**GSTU7 – Glutathione S-transferase U7 in Arabidopsis thaliana**

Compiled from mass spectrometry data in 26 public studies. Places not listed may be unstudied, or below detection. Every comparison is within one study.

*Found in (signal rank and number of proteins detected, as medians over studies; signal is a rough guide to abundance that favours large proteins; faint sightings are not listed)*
• root  #1300 of 6600 (5 studies, 690 to 3000)
• leaf epidermis  #1500 of 3700 (1 study)
• shoot  #2100 of 6100 (2 studies, 1700 to 2500)
• leaf epidermis (Arabidopsis thaliana with Fusarium graminearum)  #1800 of 3600 (1 study)
• seedling  #2000 of 4500 (12 studies, middle half 1600 to 2300)
• seedling (Arabidopsis thaliana with Actinacidiphila bryophytorum)  #1600 of 2400 (1 study)
• seedling (Arabidopsis thaliana with Actinacidiphila cocklensis)  #1600 of 2400 (1 study)
• whole plant  #2500 of 4600 (5 studies, 1600 to 5400)
• seed  #3600 of 7800 (1 study)
• cell suspension culture  #3300 of 4800 (1 study)

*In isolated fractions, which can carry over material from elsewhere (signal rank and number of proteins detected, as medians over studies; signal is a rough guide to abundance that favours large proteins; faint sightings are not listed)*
• cell suspension culture, soluble fraction  #1100 of 6000 (1 study)

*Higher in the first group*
• Arabidopsis thaliana Col-0 plants | nitrogen starvation vs control with nitrogen | 2.9× (n=4)
• Arabidopsis thaliana plants | carbon starvation vs control with carbon, in atg5 knockout | 1.7× (n=4)
• Arabidopsis thaliana plants | nitrogen starvation vs control with nitrogen, in atg5 knockout | 3.2× (n=4)
• Arabidopsis thaliana plants | carbon starvation vs control with carbon, in atg7 knockout | 1.8× (n=4); this study has 3 more such comparisons

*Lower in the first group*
• roots of 11-day-old Arabidopsis thaliana seedlings | 10 mM KNO3 vs 1 mM KNO3, in Col-0 wild type | 2.6× (n=4)
• roots of 11-day-old Arabidopsis thaliana seedlings | 10 mM KNO3 vs 1 mM KNO3, in anac mutant | 1.7× (n=3)